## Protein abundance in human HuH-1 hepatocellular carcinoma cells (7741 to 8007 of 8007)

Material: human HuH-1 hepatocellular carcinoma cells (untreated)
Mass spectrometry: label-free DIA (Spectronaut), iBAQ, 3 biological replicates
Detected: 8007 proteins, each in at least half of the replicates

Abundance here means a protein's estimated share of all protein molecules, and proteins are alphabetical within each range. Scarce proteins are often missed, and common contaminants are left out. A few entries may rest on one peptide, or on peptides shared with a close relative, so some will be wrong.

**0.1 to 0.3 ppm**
Gene	Description
ADCY2	Adenylate cyclase type 2
ADPRH	ADP-ribosylhydrolase ARH1
AGTR1	Type-1 angiotensin II receptor
ALPL	Alkaline phosphatase, tissue-nonspecific isozyme
ANKRD50	Ankyrin repeat domain-containing protein 50
ANKS3	Ankyrin repeat and SAM domain-containing protein 3
ARHGEF6	Rho guanine nucleotide exchange factor 6
B4GALNT1	Beta-1,4 N-acetylgalactosaminyltransferase 1
BLTP2	Bridge-like lipid transfer protein family member 2
BRWD1	Bromodomain and WD repeat-containing protein 1
BTN3A3	Butyrophilin subfamily 3 member A3
CCHCR1	Coiled-coil alpha-helical rod protein 1
CLCN6	H(+)/Cl(-) exchange transporter 6
COL4A1	Collagen alpha-1(IV) chain
COLGALT2	Procollagen galactosyltransferase 2
CYP4F8	Cytochrome P450 4F8
DNAJC16	DnaJ homolog subfamily C member 16
EEIG1	Early estrogen-induced gene 1 protein
ERC2	ERC protein 2
ETNK2	Ethanolamine kinase 2
EXPH5	Exophilin-5
FAM118A	Protein FAM118A
GNA14	Guanine nucleotide-binding protein subunit alpha-14
GTF2H2C	General transcription factor IIH subunit 2-like protein
HIVEP2	Transcription factor HIVEP2
INPP5B	Type II inositol 1,4,5-trisphosphate 5-phosphatase
KCNIP4	Kv channel-interacting protein 4
KIF18A	Kinesin-like protein KIF18A
LAMA4	Laminin subunit alpha-4
LMBRD2	G-protein coupled receptor-associated protein LMBRD2
MARF1	Meiosis regulator and mRNA stability factor 1
MINDY2	Ubiquitin carboxyl-terminal hydrolase MINDY-2
NFKBIL1	NF-kappa-B inhibitor-like protein 1
NR3C2	Mineralocorticoid receptor
PDE8A	High affinity cAMP-specific and IBMX-insensitive 3',5'-cyclic phosphodiesterase 8A
PJA1	E3 ubiquitin-protein ligase Praja-1
PLEKHM1	Pleckstrin homology domain-containing family M member 1
PSEN2	Presenilin-2
RHBDF2	Inactive rhomboid protein 2
RIN2	Ras and Rab interactor 2
RIPOR2	Rho family-interacting cell polarization regulator 2
RPL36A	Large ribosomal subunit protein eL42
RWDD3	RWD domain-containing protein 3
SALL1	Sal-like protein 1
SFRP1	Secreted frizzled-related protein 1
SNAPC3	snRNA-activating protein complex subunit 3
SSH1	Protein phosphatase Slingshot homolog 1
STARD3	StAR-related lipid transfer protein 3
STN1	CST complex subunit STN1
TASL	TLR adapter interacting with SLC15A4 on the lysosome
TICAM1	TIR domain-containing adapter molecule 1
TMCO4	Transmembrane and coiled-coil domain-containing protein 4
TROAP	Tastin
VWA3B	von Willebrand factor A domain-containing protein 3B
ZC3H12A	Endoribonuclease ZC3H12A
ZFPM1	Zinc finger protein ZFPM1
ZNF532	Zinc finger protein 532
ZNF696	Zinc finger protein 696
ZNF891	Zinc finger protein 891

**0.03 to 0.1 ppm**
Gene name	Protein
ACTR3B	Actin-related protein 3B
ADAMTSL4	ADAMTS-like protein 4
ADD2	Beta-adducin
ANKAR	Ankyrin and armadillo repeat-containing protein
ANKRD11	Ankyrin repeat domain-containing protein 11
AOC1	Diamine oxidase [copper-containing]
AOPEP	Aminopeptidase O
AOX1	Aldehyde oxidase
APPBP2	Amyloid protein-binding protein 2
ARHGAP32	Rho GTPase-activating protein 32
ARMC5	Armadillo repeat-containing protein 5
ATAD3C	ATPase family AAA domain-containing protein 3C
ATG4C	Cysteine protease ATG4C
ATP7B	Copper-transporting ATPase 2
ATXN7	Ataxin-7
BCORL1	BCL-6 corepressor-like protein 1
BRCA2	Breast cancer type 2 susceptibility protein
BRF1	Transcription factor IIIB 90 kDa subunit
BRSK2	Serine/threonine-protein kinase BRSK2
BRWD3	Bromodomain and WD repeat-containing protein 3
CAPN8	Calpain-8
CARD6	Caspase recruitment domain-containing protein 6
CCDC14	Coiled-coil domain-containing protein 14
CCDC18	Coiled-coil domain-containing protein 18
CD300A	CMRF35-like molecule 8
CD99L2	CD99 antigen-like protein 2
CHD6	Chromodomain-helicase-DNA-binding protein 6
CHFR	E3 ubiquitin-protein ligase CHFR
CLOCK	Circadian locomoter output cycles protein kaput
CLSTN1	Calsyntenin-1
CNTNAP4	Contactin-associated protein-like 4
COMP	Cartilage oligomeric matrix protein
CPN1	Carboxypeptidase N catalytic chain
CSF1	Macrophage colony-stimulating factor 1
CTNNA3	Catenin alpha-3
CYP4F2	Cytochrome P450 4F2
DENND3	DENN domain-containing protein 3
DES	Desmin
DGKQ	Diacylglycerol kinase theta
DNMT3B	DNA (cytosine-5)-methyltransferase 3B
DOCK8	Dedicator of cytokinesis protein 8
DUS4L	tRNA-dihydrouridine(20a/20b) synthase [NAD(P)+]-like
EPHB3	Ephrin type-B receptor 3
ETS1	Protein C-ets-1
FANCB	Fanconi anemia group B protein
FBXL4	F-box/LRR-repeat protein 4
FCGBP	IgGFc-binding protein
FGGY	FGGY carbohydrate kinase domain-containing protein
FZD5	Frizzled-5
GMCL1	Germ cell-less protein-like 1
GNB5	Guanine nucleotide-binding protein subunit beta-5
GNPTAB	N-acetylglucosamine-1-phosphotransferase subunits alpha/beta
GPAM	Glycerol-3-phosphate acyltransferase 1, mitochondrial
GPANK1	G patch domain and ankyrin repeat-containing protein 1
GPBP1L1	Vasculin-like protein 1
GPRASP2	G-protein coupled receptor-associated sorting protein 2
GRAMD4	GRAM domain-containing protein 4
GUCA1C	Guanylyl cyclase-activating protein 3
HELZ2	3'-5' exoribonuclease HELZ2
HES1	Transcription factor HES-1
HMG20B	SWI/SNF-related matrix-associated actin-dependent regulator of chromatin subfamily E member 1-related
HROB	Homologous recombination OB-fold protein
HSD3B1	3 beta-hydroxysteroid dehydrogenase/Delta 5-->4-isomerase type 1
HSPBAP1	HSPB1-associated protein 1
HYLS1	Centriolar and ciliogenesis-associated protein HYLS1
ICE1	Little elongation complex subunit 1
IDS	Iduronate 2-sulfatase
IPMK	Inositol polyphosphate multikinase
KCTD2	BTB/POZ domain-containing protein KCTD2
KIF4B	Chromosome-associated kinesin KIF4B
LACC1	Purine nucleoside phosphorylase LACC1
LEPROT	Leptin receptor gene-related protein
LPAR3	Lysophosphatidic acid receptor 3
LRP4	Low-density lipoprotein receptor-related protein 4
LRRC7	Leucine-rich repeat-containing protein 7
MAGEB2	Melanoma-associated antigen B2
MAP3K3	Mitogen-activated protein kinase kinase kinase 3
MCF2L	Guanine nucleotide exchange factor DBS
METTL25	Probable methyltransferase-like protein 25
MEX3C	RNA-binding E3 ubiquitin-protein ligase MEX3C
MFSD9	Major facilitator superfamily domain-containing protein 9
MIER3	Mesoderm induction early response protein 3
MLXIP	MLX-interacting protein
MTCL3	Microtubule cross-linking factor 3
MTMR4	Phosphatidylinositol-3,5-bisphosphate 3-phosphatase MTMR4
MYPN	Myopalladin
MYSM1	Deubiquitinase MYSM1
NEFH	Neurofilament heavy polypeptide
NEU3	Sialidase-3
NOTCH3	Neurogenic locus notch homolog protein 3
NRBP2	Nuclear receptor-binding protein 2
NSD1	Histone-lysine N-methyltransferase, H3 lysine-36 specific
NSUN3	tRNA (cytosine(34)-C(5))-methyltransferase, mitochondrial
NYNRIN	Protein NYNRIN
ODF2	Outer dense fiber protein 2
OPN4	Melanopsin
PHLPP1	PH domain leucine-rich repeat-containing protein phosphatase 1
PIP5K1C	Phosphatidylinositol 4-phosphate 5-kinase type-1 gamma
PLTP	Phospholipid transfer protein
PLXNB1	Plexin-B1
PPIP5K1	Inositol hexakisphosphate and diphosphoinositol-pentakisphosphate kinase 1
PPP2R3A	Serine/threonine-protein phosphatase 2A regulatory subunit B'' subunit alpha
PRDM15	PR domain zinc finger protein 15
PRTG	Protogenin
PRXL2C	Peroxiredoxin-like 2C
PTPN18	Tyrosine-protein phosphatase non-receptor type 18
RAB3A	Ras-related protein Rab-3A
RAD51D	DNA repair protein RAD51 homolog 4
RFX7	DNA-binding protein RFX7
RGL2	Ral guanine nucleotide dissociation stimulator-like 2
RGS12	Regulator of G-protein signaling 12
RNF6	E3 ubiquitin-protein ligase RNF6
ROR1	Inactive tyrosine-protein kinase transmembrane receptor ROR1
RPGR	X-linked retinitis pigmentosa GTPase regulator
RUBCN	Run domain Beclin-1-interacting and cysteine-rich domain-containing protein
RUNDC1	RUN domain-containing protein 1
S100PBP	S100P-binding protein
SCAPER	S phase cyclin A-associated protein in the endoplasmic reticulum
SESN1	Sestrin-1
SHROOM2	Protein Shroom2
SLC35A1	CMP-sialic acid transporter
STX2	Syntaxin-2
SUFU	Suppressor of fused homolog
TATDN2	3'-5' RNA nuclease TATDN2
TBC1D1	TBC1 domain family member 1
TMEM86B	Lysoplasmalogenase TMEM86B
TNFAIP1	BTB/POZ domain-containing adapter for CUL3-mediated RhoA degradation protein 2
TNS2	Tensin-2
TRIM58	E3 ubiquitin-protein ligase TRIM58
TRNP1	TMF-regulated nuclear protein 1
TTN	Titin
TUBGCP5	Gamma-tubulin complex component 5
UBASH3A	Ubiquitin-associated and SH3 domain-containing protein A
UBTD2	Ubiquitin domain-containing protein 2
UNC13C	Protein unc-13 homolog C
UVSSA	UV-stimulated scaffold protein A
VEGFD	Vascular endothelial growth factor D
VWDE	von Willebrand factor D and EGF domain-containing protein
WDFY3	WD repeat and FYVE domain-containing protein 3
WDR20	WD repeat-containing protein 20
WDR7	WD repeat-containing protein 7
XPR1	Solute carrier family 53 member 1
ZER1	Protein zer-1 homolog
ZFP2	Zinc finger protein ZFP2
ZMAT3	Zinc finger matrin-type protein 3
ZNF124	Zinc finger protein 124
ZNF239	Zinc finger protein 239
ZNF276	Zinc finger protein 276
ZNF525	Zinc finger protein 525
ZNF646	Zinc finger protein 646
ZNF654	Zinc finger protein 654

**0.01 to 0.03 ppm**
Gene	Name
ADCK1	AarF domain-containing protein kinase 1
CASZ1	Zinc finger protein castor homolog 1
CC2D2A	Coiled-coil and C2 domain-containing protein 2A
DGKH	Diacylglycerol kinase eta
DNAH12	Dynein axonemal heavy chain 12
DNAH7	Dynein axonemal heavy chain 7
DSEL	Dermatan-sulfate epimerase-like protein
FAM234B	Protein FAM234B
FAP	Prolyl endopeptidase FAP
FBN2	Fibrillin-2
FMN1	Formin-1
FMO6P	Putative dimethylaniline monooxygenase [N-oxide-forming] 6
FOXJ2	Forkhead box protein J2
MFSD6	Major facilitator superfamily domain-containing protein 6
MMRN1	Multimerin-1
MUS81	Structure-specific endonuclease subunit MUS81
PAK6	Serine/threonine-protein kinase PAK 6
PPRC1	Peroxisome proliferator-activated receptor gamma coactivator-related protein 1
PRDM2	PR domain zinc finger protein 2
RASGEF1A	Ras-GEF domain-containing family member 1A
SENP5	Sentrin-specific protease 5
SHPRH	E3 ubiquitin-protein ligase SHPRH
SIAH2	E3 ubiquitin-protein ligase SIAH2
SLC66A2	Solute carrier family 66 member 2
SPATA31H1	Spermatogenesis-associated protein 31H1
SUCO	SUN domain-containing ossification factor
TENM2	Teneurin-2
TRIM46	Tripartite motif-containing protein 46
TRPM7	Transient receptor potential cation channel subfamily M member 7
UBE3B	Ubiquitin-protein ligase E3B
VPS13B	Intermembrane lipid transfer protein VPS13B
ZEB1	Zinc finger E-box-binding homeobox 1
ZNF211	Zinc finger protein 211

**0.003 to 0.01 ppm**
Gene	Description
ADGRA3	Adhesion G protein-coupled receptor A3
ALPK2	Alpha-protein kinase 2
CASP8AP2	CASP8-associated protein 2
CSPP1	Centrosome and spindle pole-associated protein 1
DCHS2	Protocadherin-23
DNAH1	Dynein axonemal heavy chain 1
DNHD1	Dynein heavy chain domain-containing protein 1
FAM135A	Protein FAM135A
FAT2	Protocadherin Fat 2
GLI3	Transcriptional activator GLI3
MUC2	Mucin-2
MUTYH	Adenine DNA glycosylase
PCDHGA5	Protocadherin gamma-A5
RGPD1	RANBP2-like and GRIP domain-containing protein 1
SAMD11	Sterile alpha motif domain-containing protein 11
SATB1	DNA-binding protein SATB1
SKI	Ski oncogene
SOX4	Transcription factor SOX-4
SREBF1	Sterol regulatory element-binding protein 1
TRIM60	Tripartite motif-containing protein 60
ZNF658	Zinc finger protein 658

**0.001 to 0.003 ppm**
Gene	Description
JARID2	Protein Jumonji
PCNX3	Pecanex-like protein 3

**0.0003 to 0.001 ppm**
Gene	Protein
GK2	Glycerol kinase 2